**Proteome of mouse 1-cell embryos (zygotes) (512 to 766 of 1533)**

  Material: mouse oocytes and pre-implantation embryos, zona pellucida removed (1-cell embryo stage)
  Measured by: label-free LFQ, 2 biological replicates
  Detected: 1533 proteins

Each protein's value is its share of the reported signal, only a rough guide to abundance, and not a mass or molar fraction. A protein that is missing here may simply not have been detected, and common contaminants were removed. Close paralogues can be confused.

Rank,Gene,Description,Share (ppm)
512,Vps35,Vacuolar protein sorting-associated protein 35,130
513,Itsn2,Intersectin-2,130
514,Tubb2b,Tubulin beta-2B chain,130
515,Akr1b8,Aldose reductase-related protein 2,130
516,Ipo8,Importin-8,120
517,Pcbp2,Poly(rC)-binding protein 2,120
518,Psmb1,Proteasome subunit beta type-1,120
519,Mms19,MMS19 nucleotide excision repair protein homolog,120
520,Fis1,Mitochondrial fission 1 protein,120
521,Lrrc59,Leucine-rich repeat-containing protein 59,120
522,Lamp1,Lysosome-associated membrane glycoprotein 1,120
523,Myo18a,Unconventional myosin-XVIIIa,120
524,Adk,Adenosine kinase,120
525,Gcat,"2-amino-3-ketobutyrate coenzyme A ligase, mitochondrial",120
526,Sec61b,Protein transport protein Sec61 subunit beta,120
527,Trim28,Transcription intermediary factor 1-beta,120
528,Xpo7,Exportin-7,120
529,Grhpr,Glyoxylate reductase/hydroxypyruvate reductase,120
530,Atp5pd,"ATP synthase peripheral stalk subunit d, mitochondrial",120
531,Rap1b,Ras-related protein Rap-1b,120
532,Psmd3,26S proteasome non-ATPase regulatory subunit 3,120
533,Etfa,"Electron transfer flavoprotein subunit alpha, mitochondrial",120
534,Armc10,Armadillo repeat-containing protein 10,120
535,Usp7,Ubiquitin carboxyl-terminal hydrolase 7,120
536,Srm,Spermidine synthase,120
537,Arpc2,Actin-related protein 2/3 complex subunit 2,120
538,Tnpo1,Transportin-1,120
539,Ptbp2,Polypyrimidine tract-binding protein 2,120
540,Mapre2,Microtubule-associated protein RP/EB family member 2,120
541,Fam3c,Protein FAM3C,120
542,Pfn2,Profilin-2,120
543,Sod2,"Superoxide dismutase [Mn], mitochondrial",120
544,Mtap,S-methyl-5'-thioadenosine phosphorylase,110
545,Scp2,Sterol carrier protein 2,110
546,Atp6v1e1,V-type proton ATPase subunit E 1,110
547,Clic4,Chloride intracellular channel protein 4,110
548,Ktn1,Kinectin,110
549,Hnrnpk,Heterogeneous nuclear ribonucleoprotein K,110
550,Rpe,Ribulose-phosphate 3-epimerase,110
551,Gpx1,Glutathione peroxidase 1,110
552,Ppp1r7,Protein phosphatase 1 regulatory subunit 7,110
553,Cope,Coatomer subunit epsilon,110
554,Rdh11,Retinol dehydrogenase 11,110
555,Phpt1,14 kDa phosphohistidine phosphatase,110
556,Eif4enif1,Eukaryotic translation initiation factor 4E transporter,110
557,Lamtor1,Ragulator complex protein LAMTOR1,110
558,Hat1,Histone acetyltransferase type B catalytic subunit,110
559,Cdv3,Protein CDV3,110
560,Hpcal1,Hippocalcin-like protein 1,110
561,Atp1a1,Sodium/potassium-transporting ATPase subunit alpha-1,110
562,Sec31a,Protein transport protein Sec31A,110
563,Rps26,Small ribosomal subunit protein eS26,110
564,Iqgap1,Ras GTPase-activating-like protein IQGAP1,110
565,Psmb3,Proteasome subunit beta type-3,110
566,Me2,"NAD-dependent malic enzyme, mitochondrial",110
567,Vps29,Vacuolar protein sorting-associated protein 29,110
568,Rps5,Small ribosomal subunit protein uS7,110
569,Cbr1,Carbonyl reductase [NADPH] 1,110
570,Nme1,Nucleoside diphosphate kinase A,110
571,Timm44,Mitochondrial import inner membrane translocase subunit TIM44,110
572,Hnrnpa1,Heterogeneous nuclear ribonucleoprotein A1,110
573,Dcaf8,DDB1- and CUL4-associated factor 8,110
574,Rab10,Ras-related protein Rab-10,110
575,Vma12,Vacuolar ATPase assembly protein VMA12,110
576,Gmps,GMP synthase [glutamine-hydrolyzing],100
577,Ubr4,E3 ubiquitin-protein ligase UBR4,100
578,Ube2i,SUMO-conjugating enzyme UBC9,100
579,Nadk2,"NAD kinase 2, mitochondrial",100
580,Psmd11,26S proteasome non-ATPase regulatory subunit 11,100
581,Txnl1,Thioredoxin-like protein 1,100
582,Pgam5,"Serine/threonine-protein phosphatase PGAM5, mitochondrial",100
583,Lsm2,U6 snRNA-associated Sm-like protein LSm2,100
584,Cyc1,"Cytochrome c1, heme protein, mitochondrial",100
585,Rplp2,Large ribosomal subunit protein P2,100
586,Vma21,Vacuolar ATPase assembly integral membrane protein Vma21,100
587,Eef1b,Elongation factor 1-beta,100
588,Ube2s,Ubiquitin-conjugating enzyme E2 S,100
589,Creld2,Protein disulfide isomerase Creld2,100
590,Atp2c1,Calcium-transporting ATPase type 2C member 1,100
591,Nipsnap1,Protein NipSnap homolog 1,100
592,Spr,Sepiapterin reductase,100
593,Rps9,Small ribosomal subunit protein uS4,100
594,Capza1,F-actin-capping protein subunit alpha-1,100
595,Stat3,Signal transducer and activator of transcription 3,100
596,Micu2,"Calcium uptake protein 2, mitochondrial",99
597,Ciao2b,Cytosolic iron-sulfur assembly component 2B,99
598,Vps26a,Vacuolar protein sorting-associated protein 26A,99
599,Dtx2,Probable E3 ubiquitin-protein ligase DTX2,99
600,Cmpk1,UMP-CMP kinase,98
601,Eif6,Eukaryotic translation initiation factor 6,98
602,Rpl38,Large ribosomal subunit protein eL38,98
603,Rpl27,Large ribosomal subunit protein eL27,97
604,Manf,Mesencephalic astrocyte-derived neurotrophic factor,97
605,Psmc2,26S proteasome regulatory subunit 7,97
606,Paip1,Polyadenylate-binding protein-interacting protein 1,97
607,Lsm6,U6 snRNA-associated Sm-like protein LSm6,96
608,Gpx4,Phospholipid hydroperoxide glutathione peroxidase GPX4,96
609,Actr2,Actin-related protein 2,94
610,Acaa1a,"3-ketoacyl-CoA thiolase A, peroxisomal",94
611,Sae1,SUMO-activating enzyme subunit 1,94
612,Rfpl4a,Ret finger protein-like 4A,93
613,Cyb5b,Cytochrome b5 type B,93
614,Arpc5l,Actin-related protein 2/3 complex subunit 5-like protein,92
615,Lsm5,U6 snRNA-associated Sm-like protein LSm5,92
616,Tpp2,Tripeptidyl-peptidase 2,92
617,Ppp2ca,Serine/threonine-protein phosphatase 2A catalytic subunit alpha isoform,92
618,Scfd1,Sec1 family domain-containing protein 1,91
619,Cpa1,Carboxypeptidase A1,91
620,Ccdc6,Coiled-coil domain-containing protein 6,90
621,Eif3l,Eukaryotic translation initiation factor 3 subunit L,90
622,Atp5f1d,"ATP synthase F(1) complex subunit delta, mitochondrial",90
623,Psmc4,26S proteasome regulatory subunit 6B,90
624,Ruvbl1,RuvB-like 1,90
625,Ttll12,Tubulin--tyrosine ligase-like protein 12,90
626,Chdh,"Choline dehydrogenase, mitochondrial",90
627,Mtpn,Myotrophin,89
628,Ethe1,"Persulfide dioxygenase ETHE1, mitochondrial",89
629,Csrp1,Cysteine and glycine-rich protein 1,89
630,Dcp1a,mRNA-decapping enzyme 1A,89
631,Ipo9,Importin-9,89
632,Opa1,"Dynamin-like GTPase OPA1, mitochondrial",88
633,Rab22a,Ras-related protein Rab-22A,88
634,Dcun1d1,DCN1-like protein 1,88
635,Gnai3,Guanine nucleotide-binding protein G(i) subunit alpha-3,88
636,Arl1,ADP-ribosylation factor-like protein 1,87
637,Mlec,Malectin,87
638,Alad,Delta-aminolevulinic acid dehydratase,87
639,Mapre1,Microtubule-associated protein RP/EB family member 1,87
640,Pank2,"Pantothenate kinase 2, mitochondrial",87
641,Tsn,Translin,86
642,Aspscr1,Tether containing UBX domain for GLUT4,86
643,Sars1,"Serine--tRNA ligase, cytoplasmic",86
644,Czib,CXXC motif containing zinc binding protein,86
645,Lsm1,U6 snRNA-associated Sm-like protein LSm1,86
646,Lypla1,Acyl-protein thioesterase 1,85
647,Strn,Striatin,85
648,Jpt2,Jupiter microtubule associated homolog 2,85
649,Npepps,Puromycin-sensitive aminopeptidase,84
650,Rps14,Small ribosomal subunit protein uS11,84
651,Atp6ap2,Renin receptor,84
652,Rpl18a,Large ribosomal subunit protein eL20,84
653,Uba2,SUMO-activating enzyme subunit 2,83
654,Lamtor3,Ragulator complex protein LAMTOR3,83
655,Psmb4,Proteasome subunit beta type-4,83
656,Afdn,Afadin,82
657,Dnajb11,DnaJ homolog subfamily B member 11,81
658,Pgls,6-phosphogluconolactonase,81
659,Acot8,Acyl-coenzyme A thioesterase 8,81
660,Psmc6,26S proteasome regulatory subunit 10B,80
661,Chordc1,Cysteine and histidine-rich domain-containing protein 1,80
662,Rab3a,Ras-related protein Rab-3A,80
663,Pam16,Mitochondrial import inner membrane translocase subunit TIM16,80
664,RTRAF,"RNA transcription, translation and transport factor protein",79
665,Dnaja3,"DnaJ homolog subfamily A member 3, mitochondrial",79
666,Chchd6,MICOS complex subunit Mic25,79
667,Cgn,Cingulin,79
668,Eif2s2,Eukaryotic translation initiation factor 2 subunit 2,79
669,Sucla2,"Succinate--CoA ligase [ADP-forming] subunit beta, mitochondrial",78
670,Pcmt1,Protein-L-isoaspartate(D-aspartate) O-methyltransferase,78
671,Anp32b,Acidic leucine-rich nuclear phosphoprotein 32 family member B,78
672,Atp5me,"ATP synthase F(0) complex subunit e, mitochondrial",77
673,Aco2,"Aconitate hydratase, mitochondrial",77
674,Rpl9,Large ribosomal subunit protein uL6,77
675,Pdxp,Chronophin,77
676,Rrm2b,Ribonucleoside-diphosphate reductase subunit M2 B,77
677,Polr2d,DNA-directed RNA polymerase II subunit RPB4,76
678,Rab18,Ras-related protein Rab-18,76
679,Nap1l1,Nucleosome assembly protein 1-like 1,76
680,Pgm2l1,"Glucose 1,6-bisphosphate synthase",75
681,Ddx1,ATP-dependent RNA helicase DDX1,75
682,Arpc1b,Actin-related protein 2/3 complex subunit 1B,75
683,Rragc/Rragd,Ras-related GTP-binding protein C,75
684,Arpc3,Actin-related protein 2/3 complex subunit 3,74
685,Rpa1,Replication protein A 70 kDa DNA-binding subunit,74
686,Sart3,"Spliceosome associated factor 3, U4/U6 recycling protein",74
687,Capzb,F-actin-capping protein subunit beta,73
688,Supt16h,FACT complex subunit SPT16,73
689,Stx12,Syntaxin-12,73
690,Tm9sf2,Transmembrane 9 superfamily member 2,73
691,Wdr5,WD repeat-containing protein 5,73
692,Lsm3,U6 snRNA-associated Sm-like protein LSm3,73
693,Kif23,Kinesin-like protein KIF23,72
694,Dnajb4,DnaJ homolog subfamily B member 4,72
695,Cltb,Clathrin light chain B,72
696,Hnrnpc,Heterogeneous nuclear ribonucleoproteins C1/C2,71
697,Mad2l1,Mitotic spindle assembly checkpoint protein MAD2A,71
698,Psmd6,26S proteasome non-ATPase regulatory subunit 6,71
699,Atp6v1h,V-type proton ATPase subunit H,71
700,Abhd12,Lysophosphatidylserine lipase ABHD12,71
701,Samm50,Sorting and assembly machinery component 50 homolog,70
702,Psmc1,26S proteasome regulatory subunit 4,70
703,Tpd52l2,Tumor protein D54,70
704,Cd9,CD9 antigen,70
705,Htra2,"Serine protease HTRA2, mitochondrial",70
706,Psmd13,26S proteasome non-ATPase regulatory subunit 13,69
707,Hars1,"Histidine--tRNA ligase, cytoplasmic",69
708,Mapk1,Mitogen-activated protein kinase 1,69
709,Slc12a9,Solute carrier family 12 member 9,69
710,Uqcrb,Cytochrome b-c1 complex subunit 7,69
711,Stx5,Syntaxin-5,69
712,Usp19,Ubiquitin carboxyl-terminal hydrolase 19,68
713,Surf4,Surfeit locus protein 4,68
714,Glo1,Lactoylglutathione lyase,68
715,Lancl1,Glutathione S-transferase LANCL1,68
716,Actn1,Alpha-actinin-1,68
717,Psmc5,26S proteasome regulatory subunit 8,68
718,Hook1,Protein Hook homolog 1,68
719,Dhfr,Dihydrofolate reductase,67
720,Nln,"Neurolysin, mitochondrial",67
721,Aldh6a1,"Methylmalonate-semialdehyde/malonate-semialdehyde dehydrogenase [acylating], mitochondrial",67
722,Dad1,Dolichyl-diphosphooligosaccharide--protein glycosyltransferase subunit DAD1,66
723,Csnk2a1,Casein kinase II subunit alpha,66
724,Map2k4,Dual specificity mitogen-activated protein kinase kinase 4,66
725,Vta1,Vacuolar protein sorting-associated protein VTA1 homolog,65
726,Rida,2-iminobutanoate/2-iminopropanoate deaminase,65
727,Idh3g,"Isocitrate dehydrogenase [NAD] subunit gamma 1, mitochondrial",65
728,Eif4h,Eukaryotic translation initiation factor 4H,65
729,Hmgb2,High mobility group protein B2,65
730,Pfdn5,Prefoldin subunit 5,65
731,Stom,Stomatin,65
732,Rpl34,Large ribosomal subunit protein eL34,65
733,Sacm1l,Phosphatidylinositol-3-phosphatase SAC1,65
734,Hibadh,"3-hydroxyisobutyrate dehydrogenase, mitochondrial",64
735,Nup93,Nuclear pore complex protein Nup93,64
736,Rps17,Small ribosomal subunit protein eS17,64
737,Ube2l3,Ubiquitin-conjugating enzyme E2 L3,64
738,Cab39l,Calcium-binding protein 39-like,64
739,Psmd1,26S proteasome non-ATPase regulatory subunit 1,64
740,Clta,Clathrin light chain A,63
741,Pin1,Peptidyl-prolyl cis-trans isomerase NIMA-interacting 1,63
742,Gspt1,Eukaryotic peptide chain release factor GTP-binding subunit ERF3A,63
743,Esyt1,Extended synaptotagmin-1,63
744,Sms,Spermine synthase,63
745,Cnot1,CCR4-NOT transcription complex subunit 1,63
746,Rraga,Ras-related GTP-binding protein A,63
747,Arl3,ADP-ribosylation factor-like protein 3,63
748,Rtcb,RNA-splicing ligase RtcB homolog,63
749,Pgm1,Phosphoglucomutase-1,62
750,Psma1,Proteasome subunit alpha type-1,62
751,Rpl5,Large ribosomal subunit protein uL18,62
752,Rab38,Ras-related protein Rab-38,61
753,Psma2,Proteasome subunit alpha type-2,61
754,Arl2,ADP-ribosylation factor-like protein 2,61
755,Kdm2b,Lysine-specific demethylase 2B,61
756,Accsl,Probable inactive 1-aminocyclopropane-1-carboxylate synthase-like protein 2,61
757,Gnb4,Guanine nucleotide-binding protein subunit beta-4,60
758,Prkcsh,Glucosidase 2 subunit beta,60
759,Ddi2,Protein DDI1 homolog 2,60
760,Gk,Glycerol kinase,60
761,Ppp5c,Serine/threonine-protein phosphatase 5,60
762,Ncstn,Nicastrin,60
763,Acbd3,Golgi resident protein GCP60,60
764,Tusc3,Dolichyl-diphosphooligosaccharide--protein glycosyltransferase subunit TUSC3,59
765,Vac14,Protein VAC14 homolog,59
766,Rpl23,Large ribosomal subunit protein uL14,59